Title: Disintegrin and metalloproteinase domain-containing protein 17 (ADAM17) in Homo sapiens (entries 1 to 281 of 563)

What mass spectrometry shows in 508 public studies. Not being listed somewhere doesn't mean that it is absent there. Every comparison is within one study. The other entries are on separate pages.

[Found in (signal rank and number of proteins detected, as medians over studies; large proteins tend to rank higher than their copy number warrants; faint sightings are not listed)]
  femoral artery  #690 of 3600 (1 study)
  blastocyst  #1100 of 5800 (1 study)
  THP-1 macrophages (Homo sapiens with Vaccinia virus)  #1300 of 7200 (1 study)
  proximal tubular epithelial cells  #1300 of 6400 (1 study)
  PEO1 cells  #1300 of 6300 (1 study)
  N/TERT-1 keratinocytes  #1400 of 6900 (1 study)
  BT-20 cells  #1700 of 8100 (1 study)
  astrocytes (Homo sapiens with Human immunodeficiency virus 1 with Severe acute respiratory syndrome coronavirus 2)  #1400 of 5600 (1 study)
  astrocytes (Homo sapiens with Severe acute respiratory syndrome coronavirus 2)  #1400 of 5600 (1 study)
  placenta barrier model  #1600 of 7000 (1 study)
  KYSE-270 cells  #1800 of 8300 (1 study)
  Burkitt lymphoma tumor  #1300 of 4900 (1 study)
  HaCaT cells (Homo sapiens with Human alphaherpesvirus 1)  #1800 of 6600 (1 study)
  iPSC-derived astrocytes (Homo sapiens with JC polyomavirus)  #2000 of 7600 (1 study)
  SU.86.86 cells  #2000 of 7900 (1 study)
  glioma stem cells  #2100 of 8500 (2 studies, 650 to 3600)
  A549 cells (Homo sapiens with Simian adenovirus Y25 with Severe acute respiratory syndrome coronavirus 2)  #1800 of 6400 (1 study)
  bladder cancer cell lines  #1700 of 4900 (1 study)
  cancer-associated fibroblasts  #1900 of 6400 (1 study)
  valve interstitial cells  #2100 of 7600 (1 study)
  D283 Med cells  #2400 of 9600 (1 study)
  iPSC-derived cardioids  #1700 of 4600 (1 study)
  ARPE-19 cells  #2400 of 8300 (1 study)
  OVCAR-3 cells  #2400 of 8700 (2 studies, 1800 to 3100)
  2-cell embryo  #2000 of 6100 (1 study)
  JJN-3 cells  #2400 of 8400 (1 study)
  pericytes (Homo sapiens with Severe acute respiratory syndrome coronavirus 2)  #2100 of 6500 (1 study)
  1321N1 cells  #2800 of 11000 (1 study)
  germinal vesicle oocytes  #2100 of 6000 (1 study)
  A-498 cells  #2400 of 7400 (1 study)
  HaCaT cells  #2600 of 8100 (2 studies, 1700 to 3500)
  BT40 cells  #1900 of 4600 (1 study)
  pericytes (Homo sapiens with Human immunodeficiency virus 1 with Severe acute respiratory syndrome coronavirus 2)  #2300 of 6500 (1 study)
  THP-1 macrophages  #2100 of 5200 (8 studies, middle half 1700 to 2300)
  blood outgrowth endothelial cells  #2700 of 8300 (1 study)
  Hs 578T cells  #2300 of 5800 (1 study)
  NCI-H929 cells  #2700 of 8500 (1 study)
  HFFF2 cells  #2400 of 6700 (1 study)
  1BR3-hTERT cells  #2600 of 7400 (1 study)
  thoracic aorta  #2500 of 6800 (1 study)
  astrocytes  #2100 of 4800 (2 studies, 1500 to 2600)
  ovarian clear cell carcinoma cells  #2400 of 6100 (1 study)
  endothelial cells  #2000 of 4300 (1 study)
  OV231 cells  #2600 of 7200 (1 study)
  HT-1080 cells  #2800 of 8500 (2 studies, 2700 to 2900)
  iPSC-derived cardiomyocytes  #3200 of 11000 (1 study)
  SNU-423 cells  #2500 of 6600 (1 study)
  naive pluripotent stem cells  #2000 of 4300 (1 study)
  pericytes  #2500 of 6500 (1 study)
  iPSC-derived macrophages  #3000 of 9100 (1 study)
  iPSC-derived neural cells  #2900 of 8300 (1 study)
  embryonic stem cells  #3000 of 9000 (3 studies, 1800 to 3200)
  LS1034 cells  #2800 of 7900 (1 study)
  lung microvascular endothelial cells  #2200 of 4600 (1 study)
  HFFF-TERT fibroblasts (Homo sapiens with human cytomegalovirus)  #2800 of 7300 (1 study)
  cardiac endothelial cells  #3000 of 8400 (1 study)
  K029A cells  #2600 of 6600 (1 study)
  endothelial colony forming cells  #3000 of 8300 (1 study)
  KGN cells  #2100 of 4100 (1 study)
  EGI-1 cells  #2500 of 5800 (1 study)
  iPSC-derived astrocytes  #2700 of 6900 (3 studies, 2700 to 3900)
  Hep3B2.1-7 cells  #2700 of 6600 (1 study)
  Kasumi-1 cells  #2200 of 4500 (1 study)
  induced hepatocytes  #2600 of 5900 (1 study)
  embryoid bodies  #2800 of 7200 (1 study)
  dermal fibroblasts  #2600 of 5800 (5 studies, 1400 to 3900)
  synovial fibroblasts  #2200 of 4100 (2 studies, 1400 to 2900)
  lung endothelial cells  #3100 of 8500 (1 study)
  MEL202 R625G-DEG cells  #3000 of 7900 (1 study)
  hESC-derived organoids  #2900 of 7200 (1 study)
  kidney tubular epithelial cells  #3300 of 9200 (1 study)
  RD cells  #3000 of 7700 (2 studies, 2900 to 3100)
  glioblastoma cells  #2800 of 6800 (4 studies, 1900 to 5000)
  trophectoderm-like cells  #3200 of 8600 (1 study)
  kidney endothelial cells  #3200 of 8500 (1 study)
  pleura  #2600 of 5500 (1 study)
  BeWo b30 cells  #2200 of 4000 (1 study)
  Calu-3 cells  #3000 of 7400 (2 studies, 2900 to 3000)
  H1299 cells  #3000 of 7500 (2 studies, 2800 to 3300)
  iPSC-derived myoblasts  #2600 of 5700 (1 study)
  gingival fibroblasts (Homo sapiens with Human alphaherpesvirus 1)  #2500 of 5200 (1 study)
  iPSC-derived cardiac cells  #2900 of 6800 (1 study)
  NIH:OVCAR-3 cells  #2500 of 4900 (1 study)
  liver endothelial cells  #3200 of 8400 (1 study)
  mesenchymal stem cells  #3000 of 7200 (2 studies, 1900 to 4100)
  PC-3 cells  #3100 of 7500 (4 studies, 2700 to 4700)
  coronary artery smooth muscle cells  #2300 of 4000 (1 study)
  HLE-B3 cells  #2400 of 4600 (1 study)
  MDA-MB-468 cells  #3400 of 8800 (2 studies, 3200 to 3500)
  aortic smooth muscle cells  #2600 of 5300 (1 study)
  dermal lymphatic endothelial cells  #2500 of 4600 (1 study)
  RC-K8 cells  #3200 of 7800 (1 study)
  aortic endothelial cells  #2800 of 6100 (2 studies, 2100 to 3600)
  MDA-MB-231 cells  #2800 of 5900 (16 studies, middle half 2600 to 3100)
  OCI cells  #2000 of 2900 (1 study)
  BT-549 cells  #3100 of 7200 (2 studies, 2400 to 3800)
  Calu-3 cells (Homo sapiens with Severe acute respiratory syndrome coronavirus 2)  #3200 of 7400 (3 studies, 2200 to 3800)
  platelets  #2200 of 3800 (2 studies, 1800 to 2700)
  A549 cells  #3100 of 7100 (16 studies, middle half 2100 to 3600)
  A549-ACE2 cells (Homo sapiens with Severe acute respiratory syndrome-related coronavirus)  #2800 of 5700 (1 study)
  A549-ACE2 cells  #2900 of 6000 (2 studies)
  colorectal cancer organoids  #2900 of 6200 (1 study)
  U2OS cells  #3200 of 7000 (10 studies, middle half 2600 to 3700)
  SW620 cells  #3300 of 7900 (1 study)
  granulosa cells  #2700 of 5200 (2 studies, 2400 to 3100)
  HFFF2 cells (Homo sapiens with Human betaherpesvirus 5)  #3100 of 6800 (1 study)
  H441 cells  #3300 of 7700 (2 studies, 2300 to 4400)
  cerebral organoids  #3300 of 7800 (1 study)
  cholangiocytes  #3300 of 7500 (1 study)
  PSN1 cells  #3600 of 8900 (1 study)
  U251 cells  #3100 of 6600 (2 studies, 2600 to 3600)
  OCI-Ly1 cells  #3400 of 7900 (1 study)
  bile duct  #2600 of 4600 (1 study)
  NCI-H660 cells  #3700 of 9500 (1 study)
  keratinocytes  #2400 of 4000 (2 studies, 2400 to 2500)
  OVCAR-8 cells  #3100 of 6600 (1 study)
  urothelial cells  #3300 of 7500 (1 study)
  tumor  #3100 of 6200 (1 study)
  Flp-In T-REx 293 cells  #3500 of 8300 (1 study)
  SH-SY5Y cells  #3600 of 8600 (8 studies, middle half 3200 to 4100)
  A549 cells (Homo sapiens with Influenza A virus)  #3600 of 8800 (2 studies, 2300 to 5000)
  bronchial epithelial cells  #2900 of 5500 (1 study)
  brain microvascular endothelial cells  #3200 of 6500 (2 studies, 2800 to 3600)
  HMC3 cells  #3600 of 8100 (2 studies, 2400 to 4700)
  neural stem cells  #3600 of 8400 (2 studies)
  low-grade serous ovarian carcinoma cell lines  #2900 of 5500 (1 study)
  brain endothelial cells  #3700 of 8500 (1 study)
  mammary xenograft tumor (Homo sapiens with Mus musculus)  #3600 of 8100 (1 study)
  LM2 cells  #3400 of 7400 (1 study)
  Huh7 cells (Homo sapiens with Severe acute respiratory syndrome coronavirus 2)  #3500 of 7600 (1 study)
  lentoid bodies  #3700 of 8700 (1 study)
  induced pluripotent stem cells  #3600 of 7800 (9 studies, middle half 3000 to 4100)
  HUVEC  #3300 of 6500 (5 studies, 2400 to 4100)
  DAOY cells  #3400 of 7000 (1 study)
  mature monocyte-derived dendritic cells (Homo sapiens with human herpesvirus 2)  #2500 of 3800 (1 study)
  fibroblasts (Homo sapiens with Human betaherpesvirus 5)  #3400 of 6900 (1 study)
  SNU-387 cells  #3200 of 6300 (2 studies, 1500 to 5000)
  OCI-AML3 cells  #2700 of 4300 (1 study)
  microglia  #3500 of 7200 (1 study)
  TEX cells  #3300 of 6800 (1 study)
  colorectal tumor  #4100 of 10000 (1 study)
  A549-ACE2 cells (Homo sapiens with Severe acute respiratory syndrome coronavirus 2)  #3200 of 6000 (2 studies, 3000 to 3400)
  LX-2 cells  #3500 of 7300 (2 studies, 3100 to 3900)
  monocyte-derived macrophages  #3100 of 5800 (5 studies, 1400 to 3400)
  MRC-5 cells  #3200 of 5900 (1 study)
  MD55A3 cells  #3600 of 7700 (1 study)
  lung adenocarcinoma cells  #3500 of 7100 (2 studies, 2900 to 4000)
  T24 cells  #3600 of 7700 (2 studies, 3200 to 4100)
  RKO cells  #3500 of 7100 (4 studies, 2600 to 4200)
  urothelial cells (Homo sapiens with BK polyomavirus)  #3600 of 7500 (1 study)
  gastric cancer cell lines  #3600 of 7500 (1 study)
  aortic valve  #2600 of 3800 (1 study)
  organotypic epidermis  #3400 of 6700 (1 study)
  nasal epithelium ALI culture  #2700 of 4300 (1 study)
  differentiated neural progenitor cells  #3200 of 5900 (1 study)
  dermal microvascular endothelial cells  #3400 of 6700 (2 studies, 2700 to 4100)
  nasal epithelium ALI culture (Homo sapiens with Severe acute respiratory syndrome coronavirus 2)  #2700 of 4300 (1 study)
  KURAMOCHI cells  #3000 of 5100 (1 study)
  skin  #3000 of 5000 (2 studies, 2800 to 3200)
  renal proximal tubular epithelial cells (Homo sapiens with BK polyomavirus)  #3700 of 7500 (1 study)
  foreskin fibroblasts  #3600 of 7200 (1 study)
  THP-1 cells  #3300 of 6000 (9 studies, middle half 2800 to 3800)
  renal proximal tubular epithelial cells  #3700 of 7500 (1 study)
  monocyte-derived mature dendritic cells (Homo sapiens with Human alphaherpesvirus 2)  #2700 of 3900 (1 study)
  WM239A cells  #3600 of 7200 (1 study)
  HepG2 cells  #3900 of 8200 (9 studies, middle half 3400 to 4600)
  umbilical vein endothelial cells  #3400 of 6200 (2 studies, 2600 to 4100)
  MCF7 and T47D cells  #3700 of 7400 (1 study)
  HEK293T cells  #3900 of 8500 (7 studies, 2400 to 5800)
  midbrain organoids  #3400 of 6300 (1 study)
  A673 cells  #3300 of 5900 (2 studies, 2500 to 4100)
  PANC-1 cells  #3800 of 7800 (3 studies, 3700 to 4500)
  fibroblasts (Homo sapiens with Murine respirovirus)  #3700 of 7300 (1 study)
  skin tumor  #3500 of 6500 (1 study)
  fibroblasts  #3700 of 7300 (3 studies, 3500 to 4100)
  AML blasts  #3300 of 5800 (2 studies, 3100 to 3400)
  synovial membrane  #3600 of 7000 (1 study)
  cancer cell lines  #3600 of 6900 (2 studies, 2400 to 4800)
  HCT116 cells  #3600 of 6700 (16 studies, middle half 3200 to 4100)
  A431 cells  #3900 of 8000 (2 studies, 3300 to 4400)
  head and neck squamous cell carcinoma tumor  #4200 of 9200 (1 study)
  SK-MEL-28 cells  #4500 of 11000 (1 study)
  NALM-6 cells  #3900 of 8100 (1 study)
  RPMI 8226 cells  #3000 of 4900 (1 study)
  skin fibroblasts  #3700 of 7300 (2 studies, 3200 to 4300)
  iPSC-derived microglia  #3600 of 6700 (2 studies, 2800 to 4300)
  OVSAHO cells  #3100 of 5000 (1 study)
  U937 cells  #3200 of 5400 (4 studies, 2300 to 4300)
  LS180 cells  #4600 of 11000 (1 study)
  trophoblast stem cells  #3200 of 5200 (2 studies, 2600 to 3700)
  pancreatic cancer cells  #3500 of 6300 (3 studies, 2600 to 4000)
  22Rv1 cells  #3400 of 6100 (2 studies, 2500 to 4300)
  bronchial epithelial cells (Homo sapiens with Severe acute respiratory syndrome-related coronavirus)  #3200 of 5400 (1 study)
  giant cell tumor of bone cells  #3700 of 7000 (1 study)
  MCF10A cells  #3800 of 7300 (4 studies, 2900 to 4900)
  NCI-H2030 cells  #3500 of 6200 (1 study)
  mesangial cells  #3700 of 6800 (1 study)
  293T cells (Homo sapiens with Severe acute respiratory syndrome coronavirus 2)  #3900 of 7600 (1 study)
  MRC-5 cells (Homo sapiens with Simian adenovirus Y25 with Severe acute respiratory syndrome coronavirus 2)  #3500 of 5900 (1 study)
  SK-MEL-2 cells  #3700 of 6600 (1 study)
  colon organoids  #3900 of 7500 (1 study)
  293T cells  #3900 of 7600 (1 study)
  retinal pigment epithelium  #3800 of 7100 (1 study)
  iPSC-derived neurons  #3900 of 7500 (2 studies, 3400 to 4500)
  urinary bladder  #3100 of 4600 (1 study)
  Ramos cells  #3700 of 6700 (2 studies, 3400 to 4000)
  right atrium  #3300 of 5200 (1 study)
  MCF-7 cells  #4000 of 7900 (8 studies, middle half 3700 to 4400)
  SK-OV-3 cells  #3200 of 4900 (1 study)
  ovarian tumor  #3900 of 7300 (3 studies, 3800 to 3900)
  NCI-H1568 cells  #3900 of 7200 (1 study)
  A549-hACE2 cells  #3700 of 6700 (1 study)
  Caco-2 cells (Homo sapiens with Severe acute respiratory syndrome coronavirus 2)  #3900 of 7400 (1 study)
  A549-hACE2 cells (Homo sapiens with Severe acute respiratory syndrome coronavirus 2)  #3800 of 6700 (1 study)
  skin organoid epidermis  #3900 of 7100 (1 study)
  carotid atherosclerotic plaque  #3100 of 4400 (1 study)
  cervical squamous cell carcinoma cells  #3700 of 6300 (1 study)
  JHOC-5 cells  #3800 of 6900 (2 studies, 3300 to 4300)
  pancreatic tumor  #4200 of 8200 (2 studies, 3800 to 4600)
  TT cells  #4200 of 8100 (1 study)
  HT-29 cells  #4200 of 8300 (4 studies, 2100 to 5900)
  liver sinusoidal endothelial cells  #3800 of 6800 (1 study)
  hepatic stellate cells  #3700 of 6400 (1 study)
  SW1990 cells  #3900 of 7000 (1 study)
  cultured cancer cells  #4300 of 8300 (1 study)
  KBM-7 cells  #4100 of 7500 (1 study)
  peripheral blood AML blasts  #3500 of 5500 (1 study)
  bronchial epithelial cells (Homo sapiens with Severe acute respiratory syndrome coronavirus 2)  #3400 of 5400 (1 study)
  BE(2)-C cells  #4100 of 7400 (1 study)
  CaOV3 cells  #3300 of 5000 (1 study)
  interventricular septum  #3500 of 5400 (1 study)
  hTERT RPE-1 cells  #4200 of 7800 (2 studies, 3200 to 5100)
  MM.1S cells  #4300 of 8300 (1 study)
  craniopharyngioma  #3400 of 5300 (1 study)
  OECM-1 cells  #3900 of 6700 (1 study)
  HAP1 cells  #4000 of 7200 (6 studies, 3300 to 6000)
  DKFZ-BT66 cells  #3600 of 5700 (1 study)
  testis  #3600 of 5700 (1 study)
  PL-21 cells  #3600 of 5700 (1 study)
  breast tumor  #3600 of 5700 (2 studies, 2800 to 4400)
  HFFF-TERT fibroblasts (Homo sapiens with Human betaherpesvirus 5)  #4000 of 7000 (2 studies, 3000 to 5000)
  coronary artery endothelial cells  #3300 of 4800 (1 study)
  exocrine pancreas  #3900 of 6700 (1 study)
  A375 cells  #4000 of 6800 (5 studies, 2500 to 5400)
  T47D cells  #4000 of 6900 (1 study)
  brain  #3900 of 6300 (1 study)
  IGROV1 cells  #3500 of 5200 (1 study)
  K562 cells  #4200 of 7500 (6 studies, 2000 to 4900)
  iPSC-derived retinal pigment epithelium  #4200 of 7600 (1 study)
  HEK293 cells  #4200 of 7500 (15 studies, middle half 3600 to 4500)
  DU145 cells  #3900 of 6200 (2 studies, 3500 to 4200)
  DLD-1 cells  #4700 of 9300 (2 studies, 4100 to 5400)
  peripheral blood mononuclear cells  #3800 of 5900 (1 study)
  LGG275 astrocytoma cells  #3600 of 5300 (1 study)
  induced neurons  #4400 of 8000 (2 studies, 3200 to 5700)
  OV81.2 cells  #4200 of 7200 (1 study)
  MIA PaCa-2 cells  #4000 of 6500 (6 studies, 1700 to 4900)
  esophagus  #3800 of 6000 (1 study)
  tumor pericytes  #3700 of 5600 (1 study)
  kidney  #4000 of 6400 (1 study)
  RCC4 cells  #4000 of 6300 (1 study)
  metastatic pancreatic ductal adenocarcinoma tumor  #4200 of 7000 (1 study)
  LNCaP cells  #4700 of 8800 (1 study)
  SNU-C5 cells (Homo sapiens with Escherichia coli)  #4800 of 9100 (1 study)
  Huh7 cells  #4300 of 7600 (7 studies, 2400 to 5600)
  A375R cells  #3800 of 5600 (1 study)
  peripheral blood leukemia cells  #3700 of 5500 (1 study)
  cultured breast cell line  #4200 of 6900 (1 study)
  breast  #4300 of 7300 (1 study)
  SNU-C5 cells  #4500 of 8000 (1 study)
  LPS141 cells  #4100 of 6600 (1 study)
  KM12 cells  #4200 of 6700 (1 study)
  lung  #4800 of 8800 (3 studies, 3400 to 5000)
  bone marrow mesenchymal stem cells  #4300 of 7100 (1 study)
  SW480 cells  #4400 of 7400 (6 studies, 1900 to 5600)
  pluripotent stem cells  #3800 of 5600 (1 study)
  Caco-2 cells  #4300 of 7100 (2 studies, 3900 to 4700)
  MAST109 cells  #4800 of 8700 (1 study)
  HL-60 cells  #3900 of 5900 (1 study)
  pancreas  #4000 of 6200 (1 study)
  Ewing sarcoma cells  #4400 of 7300 (1 study)